Homo sapiens LAMA2, Laminin subunit alpha-2

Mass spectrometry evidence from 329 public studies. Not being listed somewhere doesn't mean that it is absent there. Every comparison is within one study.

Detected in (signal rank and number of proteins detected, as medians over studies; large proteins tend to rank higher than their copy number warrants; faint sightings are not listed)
placental villi (Homo sapiens with Zika virus); rank 17 of 3200 (1 study)
placental villi; rank 18 of 3200 (1 study)
midbrain organoids; rank 36 of 6300 (1 study)
inner limiting membrane; rank 15 of 670 (1 study)
epiretinal membrane; rank 47 of 1200 (1 study)
craniopharyngioma; rank 84 of 3600 (1 study)
left atrial appendage; rank 80 of 2200 (1 study)
vestibular schwannoma; rank 45 of 530 (1 study)
iPSC-derived cardioids; rank 170 of 4600 (1 study)
sural nerve; rank 98 of 920 (1 study)
trigeminal ganglion; rank 160 of 2300 (1 study)
heart left ventricle; rank 190 of 3100 (5 studies, 120 to 570)
lentoid bodies; rank 420 of 8700 (1 study)
exocrine pancreas parenchyma; rank 240 of 2500 (1 study)
exocrine pancreas; rank 360 of 5800 (2 studies, 96 to 630)
left ventricle; rank 350 of 5000 (5 studies, 100 to 790)
cardiac organoids; rank 320 of 3900 (1 study)
muscle-tendon tissue; rank 290 of 3000 (1 study)
interventricular septum; rank 400 of 5400 (1 study)
left ventricle myocardium; rank 290 of 2700 (3 studies, 200 to 370)
prefrontal cortex; rank 530 of 8500 (1 study)
heart; rank 320 of 2800 (5 studies, 120 to 380)
medulloblastoma; rank 560 of 7700 (2 studies, 260 to 870)
left atrium; rank 470 of 5300 (1 study)
right atrium; rank 480 of 5200 (2 studies, 470 to 480)
peripheral nerve; rank 140 of 450 (1 study)
myocardium; rank 360 of 2800 (1 study)
right atrial appendage; rank 420 of 3900 (1 study)
skeletal muscle fibers; rank 360 of 2200 (7 studies, 180 to 550)
skeletal muscle; rank 400 of 2100 (17 studies, middle half 320 to 500)
amniotic fluid; rank 360 of 1700 (2 studies, 300 to 430)
temporal artery; rank 590 of 4200 (1 study)
occipital artery; rank 590 of 4200 (1 study)
tumor; rank 780 of 6200 (1 study)
medulloblastoma tumor; rank 900 of 8300 (1 study)
right ventricle myocardium; rank 500 of 2600 (1 study)
colorectal cancer organoid cells; rank 680 of 4700 (2 studies, 280 to 1100)
coronary artery; rank 300 of 880 (1 study)
pancreatic neuroendocrine neoplasm; rank 840 of 7000 (1 study)
pancreatic islets; rank 820 of 5800 (2 studies, 120 to 1500)
type 2 skeletal muscle fibers; rank 470 of 1900 (1 study)
pancreatic stroma; rank 490 of 2000 (1 study)
glomerulus; rank 450 of 1700 (4 studies, 260 to 1700)
mitral valve; rank 490 of 1900 (2 studies, 440 to 540)
thoracic aorta; rank 950 of 6800 (1 study)
adrenal medulla; rank 590 of 2400 (1 study)
outer annulus fibrosus; rank 470 of 1500 (1 study)
type 1 skeletal muscle fibers; rank 540 of 1900 (1 study)
pancreatic tumor; rank 1100 of 7600 (3 studies, 150 to 1200)
soleus muscle; rank 880 of 4700 (2 studies, 630 to 1100)
glomeruli; rank 540 of 1600 (3 studies, 410 to 1300)
cerebrospinal fluid; rank 460 of 970 (16 studies, middle half 360 to 530)
blood serum; rank 350 of 520 (1 study)
stem cell-derived cardiomyocyte aggregates; rank 960 of 4000 (1 study)
cerebral organoids; rank 1400 of 7500 (3 studies, 1200 to 4700)
tumor interstitial fluid; rank 780 of 2200 (1 study)
CA1 region of hippocampus; rank 1300 of 5300 (1 study)
cardiac microtissue; rank 1000 of 3300 (1 study)
subcutaneous adipose tissue; rank 1200 of 3900 (3 studies, 1100 to 2500)
synovial membrane; rank 1600 of 7000 (1 study)
meninges; rank 1000 of 2800 (2 studies, 850 to 1100)
placenta; rank 850 of 2000 (2 studies, 200 to 1500)
iPSC-derived astrocytes (Homo sapiens with JC polyomavirus); rank 1700 of 7600 (1 study)
adrenal gland; rank 1500 of 6300 (3 studies, 920 to 2300)
meningioma; rank 630 of 1100 (1 study)
pancreas; rank 1000 of 2600 (5 studies, 440 to 1600)
blood plasma; rank 670 of 1100 (2 studies, 610 to 730)
prostate; rank 1100 of 2500 (1 study)
visceral adipose tissue; rank 1100 of 2400 (2 studies, 1000 to 1100)
mesangial cells; rank 1800 of 6800 (1 study)
dorsolateral prefrontal cortex; rank 1200 of 2800 (1 study)
iris; rank 1200 of 2800 (1 study)
hippocampus; rank 1400 of 4200 (3 studies, 1400 to 1600)
cultured adipocytes; rank 1800 of 6000 (1 study)
choroid plexus organoids; rank 1800 of 6300 (1 study)
high-grade glioma; rank 1300 of 3500 (2 studies, 810 to 1900)
retinal pigment epithelium; rank 2000 of 7100 (1 study)
pancreatic β-like cell spheroids; rank 1100 of 2400 (1 study)
mural thrombus; rank 980 of 1700 (1 study)
cerebral cortex; rank 1800 of 5500 (5 studies, 1400 to 2900)
nasal mucosa; rank 1500 of 4000 (1 study)
olfactory bulb; rank 1400 of 3300 (1 study)
liver spheroids; rank 1900 of 5900 (1 study)
entorhinal cortex; rank 1700 of 4800 (1 study)
colorectal tumor; rank 2200 of 8000 (2 studies, 1300 to 3100)
brainstem; rank 1600 of 4000 (1 study)
intestine; rank 1300 of 2600 (1 study)
breast; rank 1300 of 2600 (3 studies, 650 to 2100)
pheochromocytoma cells; rank 1600 of 3600 (1 study)
surgical drain fluid; rank 1100 of 1700 (1 study)
glioblastoma; rank 2200 of 6400 (3 studies, 1400 to 2800)
motor cortex; rank 1500 of 3000 (1 study)
urothelial cells; rank 2500 of 7500 (1 study)
hCMEC/D3 cells; rank 2100 of 5500 (2 studies, 720 to 3500)
kidney; rank 2100 of 5400 (2 studies, 1500 to 2800)
carotid atherosclerotic plaque; rank 1900 of 4400 (1 study)
carotid artery; rank 1300 of 2200 (1 study)
urothelial cells (Homo sapiens with BK polyomavirus); rank 2500 of 7500 (1 study)
olfactory mucosa; rank 1700 of 3300 (1 study)
perirhinal cortex; rank 2000 of 4900 (1 study)
transplanted colon organoids; rank 2000 of 4700 (1 study)
dermal fibroblasts; rank 2100 of 5300 (2 studies, 1300 to 2900)
white matter; rank 1800 of 3600 (3 studies, 410 to 2500)
esophagus; rank 2300 of 5800 (3 studies, 710 to 3600)
ovarian carcinoma; rank 2000 of 4400 (1 study)
aortic valve; rank 1800 of 3800 (1 study)
aortic smooth muscle cells; rank 2200 of 5300 (1 study)
A2780 cells; rank 2400 of 6300 (2 studies, 1400 to 3400)
colon mucosa; rank 2000 of 4600 (2 studies, 1600 to 2500)
colon; rank 2100 of 4800 (3 studies, 2000 to 2500)
cerebellum; rank 1900 of 3700 (3 studies, 1500 to 2200)
HFFF2 cells; rank 2600 of 6700 (1 study)
substantia nigra; rank 2200 of 5000 (2 studies, 1800 to 2600)
hepatocyte spheroids; rank 1900 of 3700 (1 study)
iPSC-derived retinal pigment epithelium; rank 2800 of 7600 (1 study)
lung; rank 3100 of 8800 (3 studies, 3000 to 3200)
skin; rank 2300 of 4700 (5 studies, 440 to 3100)
urinary bladder; rank 2300 of 4600 (1 study)
kidney tubulointerstitium; rank 2800 of 6800 (1 study)
iPSC-derived cardiomyocytes; rank 2000 of 3300 (5 studies, 1300 to 2800)
thyroid gland; rank 2200 of 4100 (2 studies, 1500 to 2900)
MIA PaCa-2 cells; rank 2900 of 6900 (2 studies, 1100 to 4700)
temporal cortex; rank 2400 of 4800 (2 studies, 2000 to 2900)
HFFF-TERT fibroblasts; rank 3000 of 6900 (2 studies, 2100 to 3800)
head and neck squamous cell carcinoma tumor; rank 3400 of 9200 (1 study)
BeWo b30 cells; rank 2300 of 4000 (1 study)
valve interstitial cells; rank 3100 of 7600 (1 study)
brain; rank 2600 of 5100 (3 studies, 1800 to 3100)
kidney cortex; rank 2900 of 6200 (1 study)
A549 cells (Homo sapiens with Influenza A virus); rank 2700 of 5600 (1 study)
fibroblasts (Homo sapiens with Murine respirovirus); rank 3200 of 7300 (1 study)
bile duct; rank 2600 of 4600 (1 study)
fibroblasts; rank 3200 of 7300 (1 study)
oral squamous cell carcinoma; rank 2600 of 4600 (1 study)
NCI-H23 cells; rank 2800 of 5400 (2 studies, 1400 to 4300)
foreskin fibroblasts; rank 2700 of 4800 (1 study)
placenta barrier model; rank 3300 of 7000 (1 study)
Flp-In T-REx 293 cells; rank 3600 of 8300 (1 study)
metastatic pancreatic ductal adenocarcinoma tumor; rank 3300 of 7000 (1 study)
HFFF-TERT fibroblasts (Homo sapiens with Vaccinia virus); rank 3300 of 6900 (2 studies, 2900 to 3800)
Purkinje cells; rank 2400 of 3400 (1 study)
HSMM-C3 cells; rank 2600 of 4100 (1 study)
HFFF-TERT fibroblasts (Homo sapiens with Human betaherpesvirus 5); rank 3500 of 7000 (2 studies, 2200 to 4800)
iPSC-derived cardiac cells; rank 3500 of 6800 (1 study)
melanoma; rank 3700 of 7400 (2 studies, 3500 to 3800)
liver metastasis; rank 3600 of 7000 (1 study)
ovarian tumor; rank 3800 of 7700 (2 studies, 1600 to 5900)
RD cells; rank 4000 of 7700 (2 studies, 3000 to 4900)
hepatic stellate cells; rank 3600 of 6400 (1 study)
kidney tubules; rank 3200 of 5000 (1 study)
skull bone marrow; rank 3000 of 4300 (1 study)
RH36 cells; rank 3000 of 4300 (1 study)
colon organoids; rank 4000 of 7400 (1 study)
liver; rank 3700 of 6200 (4 studies, 2100 to 4600)
Merkel cell carcinoma xenograft tumor (Homo sapiens with Mus musculus); rank 4900 of 11000 (1 study)
synovial fibroblasts; rank 3700 of 6000 (1 study)
Mast97 cells; rank 4500 of 8700 (1 study)
bone marrow mesenchymal stromal cells; rank 3700 of 5800 (1 study)
HaCaT cells (Homo sapiens with Human alphaherpesvirus 1); rank 3900 of 6600 (1 study)
dentate gyrus; rank 3400 of 4900 (1 study)
colon goblet cells; rank 4000 of 6800 (1 study)
KCNR cells; rank 4600 of 8700 (1 study)
hippocampal graft (Homo sapiens with Mus musculus); rank 4400 of 7600 (1 study)
HaCaT cells; rank 4100 of 6600 (1 study)
MAST109 cells; rank 4800 of 8700 (1 study)
gastric cancer cell lines; rank 4500 of 7500 (1 study)
HFFF-TERT fibroblasts (Homo sapiens with human cytomegalovirus); rank 4000 of 5800 (1 study)
liver sinusoidal endothelial cells; rank 4500 of 6800 (1 study)
SW1463 cells; rank 5200 of 8600 (1 study)
trophectoderm-like cells; rank 5300 of 8600 (1 study)
renal proximal tubular epithelial cells; rank 5200 of 7500 (1 study)
kidney tubular epithelial cells; rank 6100 of 9200 (1 study)
T-REx-293 cells; rank 6100 of 8900 (1 study)
embryoid bodies; rank 6500 of 9500 (1 study)

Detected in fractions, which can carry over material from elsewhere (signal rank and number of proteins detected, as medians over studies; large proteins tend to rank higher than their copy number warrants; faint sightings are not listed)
brain microvessels, microvessels; rank 8 of 1600 (1 study)
placenta, extracellular matrix; rank 10 of 1100 (1 study)
cerebral cortex, microvessels; rank 27 of 6100 (1 study)
left ventricle, extracellular matrix; rank 10 of 190 (1 study)
prefrontal cortex, extracellular matrix; rank 14 of 350 (1 study)
cancer-associated fibroblasts, culture medium; rank 40 of 2300 (2 studies, 6 to 75)
cerebellum, extracellular matrix; rank 19 of 390 (1 study)
hippocampus, extracellular matrix; rank 23 of 500 (1 study)
breast fibroblasts, extracellular vesicles; rank 38 of 1100 (1 study)
PANC-1 cells, extracellular vesicles; rank 71 of 2500 (1 study)
adipose-derived stem cells, culture medium; rank 38 of 700 (1 study)
mesenchymal stem cells, culture medium; rank 58 of 950 (1 study)
medulloblastoma cell lines, extracellular vesicles; rank 28 of 180 (1 study)
myotubes, culture medium; rank 110 of 2500 (1 study)
brain tumor, extracellular matrix; rank 43 of 340 (1 study)
cerebrospinal fluid, extracellular vesicles; rank 85 of 1300 (1 study)
LN-308 cells, culture medium; rank 90 of 1100 (1 study)
ASC52telo cells, extracellular vesicles; rank 200 of 3700 (1 study)
adipocytes, culture medium; rank 140 of 1600 (1 study)
spinal cord, insoluble fraction; rank 97 of 690 (1 study)
mesenchymal stromal cells, extracellular vesicles; rank 180 of 2200 (1 study)
parietal cortex, extracellular matrix; rank 93 of 590 (1 study)
cerebrospinal fluid, depleted of abundant proteins; rank 170 of 1400 (2 studies, 130 to 210)
blood plasma, depleted of abundant proteins; rank 220 of 2200 (3 studies, 89 to 550)
dental pulp stem cells, culture medium; rank 220 of 2300 (1 study)
brain, extracellular matrix; rank 170 of 1200 (1 study)
angular gyrus, sarkosyl-insoluble fraction; rank 460 of 7500 (1 study)
cerebrospinal fluid, bead-enriched fraction; rank 170 of 880 (1 study)
iPSC-derived cardiomyocytes, culture medium; rank 220 of 1500 (1 study)
blood serum, depleted of abundant proteins; rank 190 of 1100 (1 study)
stem cells from human exfoliated deciduous teeth, culture medium; rank 270 of 2100 (1 study)
amniotic fluid, extracellular vesicles; rank 350 of 3400 (2 studies, 180 to 520)
fibroblasts, culture medium; rank 150 of 620 (1 study)
adipose-derived mesenchymal stromal cells, culture medium; rank 380 of 3700 (2 studies, 250 to 500)
amniotic mesenchymal stem cells, culture medium; rank 190 of 970 (1 study)
lung cancer cell lines, culture medium; rank 400 of 4100 (1 study)
cerebral cortex, insoluble fraction; rank 220 of 1200 (1 study)
pancreatic stellate cells, culture medium; rank 290 of 2100 (1 study)
bone marrow mesenchymal stromal cells, culture medium; rank 280 of 1900 (1 study)
amniotic fluid, depleted of abundant proteins (Homo sapiens with Human cytomegalovirus); rank 210 of 960 (1 study)
vascular smooth muscle cells, extracellular vesicles; rank 190 of 740 (1 study)
dermal fibroblasts, culture medium; rank 320 of 1500 (2 studies, 130 to 500)
colorectal cancer cell lines, culture medium; rank 610 of 4100 (1 study)
pancreatic cancer cell lines, culture medium; rank 790 of 4100 (1 study)
iPSC-derived astrocytes, extracellular vesicles; rank 700 of 2700 (1 study)

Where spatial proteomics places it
endoplasmic reticulum (UniProt gives secreted and extracellular space); SGBS adipocytes

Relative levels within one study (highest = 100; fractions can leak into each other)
MDA-MB-157 cells 100, HCC38 cells 37, BT-20 cells 32, SUM149PT cells 31, down to MCF7 cells 17
HCC2157 cells 100, MDA-MB-468 cells 80, HCC1937 cells 76, HCC1599 cells 69, down to SUM185PE cells 48
white adipose tissue 100, adipocytes 65, stromal vascular fraction 29
cancer-associated fibroblasts culture medium 100, lung cancer cell lines culture medium 27, colorectal cancer cell lines culture medium 18, pancreatic cancer cell lines culture medium 15

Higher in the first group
osteogenic induction for 14 days vs growth medium (day 0), mock control cells — human ASC/TERT1 adipose-derived mesenchymal stem cells carrying an empty vector — 3.5-fold (n=3)
osteogenic induction for 14 days vs growth medium (day 0), control shRNA cells — human ASC/TERT1 adipose-derived mesenchymal stem cells carrying a control shRNA vector — 1.7-fold (n=3)
L37AY40A mutant anastellin (30 µM, 24 h) vs untreated — conditioned basal media from primary human coronary artery smooth muscle cells — 1.6-fold (n=3)
cortical organoids (BrainPhys medium) vs undifferentiated iPSCs — 10-week cortical organoids differentiated from human induced pluripotent stem cells vs human induced pluripotent stem cells (UCLiOO017-A-1 line) — quantified only in BrainPhys organoid (n=3)
doxycycline-induced EWSR1-ERG knockdown vs untreated — human EW-3 Ewing sarcoma cells with doxycycline-inducible EWSR1-ERG shRNA — 1.5-fold (n=3)
MG132 (from 2 h after infection) vs no MG132, in vaccinia virus infection at 12 h — human HFFF-TERT fibroblasts — 2.2-fold (n=3)
LYN knockout vs wild type — secreted proteins in serum-free conditioned medium of human HS-5 bone marrow stromal cells — quantified only in LYN KO (n=3)
day 7 vs day 0 of differentiation — human imBMEP-A immortalized bone marrow erythroid progenitor cells — 1.6-fold (n=8)
day 1 vs day 0 of neuronal differentiation — H9 human embryonic stem cells differentiating into induced neurons by NGN2 induction — 17-fold (n=2)
day 2 vs day 0 of neuronal differentiation — H9 human embryonic stem cells differentiating into induced neurons by NGN2 induction — 5-fold (n=2)
day 4 vs day 0 of neuronal differentiation — H9 human embryonic stem cells differentiating into induced neurons by NGN2 induction — 3.7-fold (n=2)
day 6 vs day 0 of neuronal differentiation — H9 human embryonic stem cells differentiating into induced neurons by NGN2 induction — 2.8-fold (n=2); this study has 3 more such comparisons
day 60 vs day 5 of maturation, wild type — human iPSC-derived cardiomyocytes — quantified only in WT day 60 flat (n=3)
day 60 vs day 5 of maturation, cTnC D65A mutant — human iPSC-derived cardiomyocytes — quantified only in D65A day 60 flat (n=3)
hepatocellular carcinoma tumor vs matched adjacent non-tumor tissue — liver tissue of hepatocellular carcinoma patients — 3.1-fold (n=8)
severe alcohol-related hepatitis vs healthy liver — RIPA-soluble protein fraction of human liver tissue — 11-fold (n=11)
severe alcohol-related hepatitis vs alcohol-related cirrhosis — RIPA-soluble protein fraction of human liver tissue — 3.1-fold (n=12)
severe alcohol-related hepatitis vs alcohol-related cirrhosis — RIPA-insoluble protein fraction of human liver tissue — 1.8-fold (n=11)
day 18 vs day 0 of neuronal induction, 2D culture — human ReNcell neural stem cells differentiated into neurons — 3.1-fold (n=2)
day 3 vs day 0 of neuronal induction, 3D culture — human ReNcell neural stem cells differentiated into neurons — 2.6-fold (n=2)
day 8 vs day 0 of neuronal induction, 3D culture — human ReNcell neural stem cells differentiated into neurons — 2.3-fold (n=2)
day 18 vs day 0 of neuronal induction, 3D culture — human ReNcell neural stem cells differentiated into neurons — 2.5-fold (n=2)

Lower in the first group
electrical stimulation vs unstimulated — conditioned serum-free medium of human adipose-derived mesenchymal stem cells — 1.8-fold (n=3)
adrenocortical tumour vs normal adrenal tissue — adrenal gland tissue from children — 2.5-fold (n=32)
about 26 weeks vs about 20 weeks of gestation — albumin-depleted amniotic fluid from pregnant women — 2.4-fold (n=7)
about 31-33 weeks vs about 20 weeks of gestation — albumin-depleted amniotic fluid from pregnant women — 3.1-fold (n=7)
term vs second trimester gestation — extracellular vesicles isolated from human amniotic fluid — 17-fold (n=6)
CHIR99021 plus IFN-gamma vs untreated — concentrated conditioned medium of human bone marrow-derived multipotent stromal cells cultured in serum-free medium — 1.6-fold (n=4)
triple-negative breast tumor vs matched adjacent non-tumor tissue — surgically resected breast tissue from patients with triple-negative breast cancer — 3.6-fold (n=9)
development group (neonates and infants) vs children and adults — brain microvessels isolated from post-mortem human cortex — 2.1-fold (n=10)
subarachnoid hemorrhage vs control — cerebrospinal fluid from human patients — 1.4-fold (n=4)
primary colorectal carcinoma vs normal adjacent mucosa — colon tissue of patients with metastatic colorectal cancer — 4.2-fold (n=4)
leader vs follower subpopulation — conditioned medium of human H1299 leader subpopulation cells vs conditioned medium of human H1299 follower subpopulation cells — quantified only in Follower (n=4)
3D bioreactor vs 2D plate culture, exomeres — conditioned medium of human DiFi colorectal cancer cells — 15-fold (n=3)
neoplastic parenchyma vs histologically healthy acinar parenchyma — microdissected parenchymal regions of pancreas from pancreatic ductal adenocarcinoma patients — 3.9-fold (n=9)
TSPAN2 overexpression vs CD63 overexpression — extracellular vesicles from human HEK-293T cells — 1.8-fold (n=3)
HCMV infection (48 h) vs mock, in ZAP knockout cells — human HFF-1 foreskin fibroblasts — 1.6-fold (n=4)
MVA infection (8 h) vs mock-infected — human HFFF-TERT telomerase-immortalised foreskin fibroblasts — 3.5-fold (n=2)
MVA infection (12 h) vs mock-infected — human HFFF-TERT telomerase-immortalised foreskin fibroblasts — 4.6-fold (n=2)
MVA infection (18 h) vs mock-infected — human HFFF-TERT telomerase-immortalised foreskin fibroblasts — 4.2-fold (n=2)
MVA infection with cytosine arabinoside (18 h) vs mock-infected — human HFFF-TERT telomerase-immortalised foreskin fibroblasts — 3.6-fold (n=2)
Inflachromene (5 days) vs untreated — proliferative early-passage human IMR90 lung fibroblasts — 1.9-fold (n=3)
iPSC 201B7 vs parental dermal fibroblasts — human induced pluripotent stem cells 201B7 vs human dermal fibroblasts HDF1388 in culture — quantified only in Fibroblasts (n=3)
lesional vs non-lesional skin of psoriasis patients — laser-microdissected inner epidermis (excluding stratum corneum) of human skin biopsies — 1.8-fold (n=8)
lesional psoriasis skin vs healthy control skin — laser-microdissected inner epidermis (excluding stratum corneum) of human skin biopsies — 2-fold (n=8)
Crohn's disease vs healthy control — intestinal biopsies (ileum or colon) from newly diagnosed, treatment-naive patients and healthy controls — 2-fold (n=67)
1000 nM PTN vs untreated — human iPSC-derived microglia-like cells — 1.7-fold (n=4)
HFrEF without right ventricular dysfunction vs non-failing donor hearts — left ventricular myocardium of human hearts — 3.6-fold (n=10)
HFrEF with right ventricular dysfunction vs non-failing donor hearts — left ventricular myocardium of human hearts — 3.1-fold (n=10)
lung tumor vs normal tumor-adjacent tissue — lung tissue of non-small cell lung cancer patients — 1.6-fold (n=25)
pancreatic ductal adenocarcinoma vs normal — formalin-fixed paraffin-embedded pancreas tissue from people — 2.9-fold (n=9)
SHP099 vs DMSO — conditioned medium of human pancreatic stellate cells — 1.7-fold (n=3)
12 h after enzymatic dissociation vs undissociated monolayer — human induced pluripotent stem cell-derived retinal pigment epithelium monolayers — 2-fold (n=3)
48 h after enzymatic dissociation vs undissociated monolayer — human induced pluripotent stem cell-derived retinal pigment epithelium monolayers — 2.4-fold (n=3)
HFrEF without right ventricular dysfunction vs non-failing donor hearts — right ventricular myocardium of human hearts — 3.3-fold (n=10)
HFrEF with right ventricular dysfunction vs non-failing donor hearts — right ventricular myocardium of human hearts — 3.2-fold (n=10)
rosiglitazone vs DMSO (4 days) — in vitro differentiated human SGBS adipocytes — 1.8-fold (n=4)
10 µM TBBPA vs DMSO (4 days) — in vitro differentiated human SGBS adipocytes — 1.6-fold (n=4)
10 µM TBBPS vs DMSO (4 days) — in vitro differentiated human SGBS adipocytes — 1.8-fold (n=4)
10 µM TCBPS vs DMSO (4 days) — in vitro differentiated human SGBS adipocytes — 1.5-fold (n=4); this study has 4 more such comparisons

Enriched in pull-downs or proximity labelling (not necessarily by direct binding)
nanoparticle set A enrichment vs no nanoparticles — human cerebrospinal fluid peptides in the flow-through of mixed-mode anion exchange glycopeptide enrichment — 6.6-fold (n=2)
biotinylated glycoproteins vs non-biotinylated background, TECPR2 mutant cells — culture medium of human 293T cells — 2.3-fold (n=4)
NS4B BioID vs negative control — BioID proximity-labelled proteins from human T-REx HEK293 cells — 5.9-fold (n=4)

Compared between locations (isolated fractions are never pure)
primary adipocytes vs stromal vascular fraction — Homo sapiens — 2.2-fold higher (n=7)
CAF secretome vs colorectal cancer cell secretome — Homo sapiens culture medium — 4.9-fold higher (n=9)
P3 subpopulation vs unfractionated bulk sEVs — Homo sapiens cardiac progenitor cells extracellular vesicles — 8.4-fold higher (n=4)
P3 vs P2 subpopulation — small extracellular vesicles from human cardiac progenitor cell cultures, SEC-separated — 4-fold higher (n=4)
isolated cerebral vessels vs bulk cortical tissue — cortical brain tissue of healthy adult humans — 22-fold higher (n=4)
extracellular vesicles vs input CSF — Homo sapiens cerebrospinal fluid — 6.3-fold higher (n=2, technical repeats)
exomeres vs extracellular vesicle pellet, 2D culture — conditioned medium of human DiFi colorectal cancer cells — quantified only in Exomere 2D (n=3)
immortalized HCMEC/D3 cells vs primary HBMVEC — Homo sapiens — 2.8-fold higher (n=3)
hepatic stellate cells vs hepatocytes — Homo sapiens — quantified only in Stellate cells (n=3)
neurites vs somata, wild-type ZNF804A — Homo sapiens iPSC-derived cortical neurons — 2-fold lower (n=5)
islets vs exocrine tissue, non-pregnant — Homo sapiens — 2.9-fold lower (n=6)
large EVs vs small EVs, both from non-demented controls — Homo sapiens prefrontal cortex — quantified only in control small EVs (n=3, technical repeats)
whole adipose tissue vs stromal vascular fraction — Homo sapiens — 3.6-fold higher (n=7)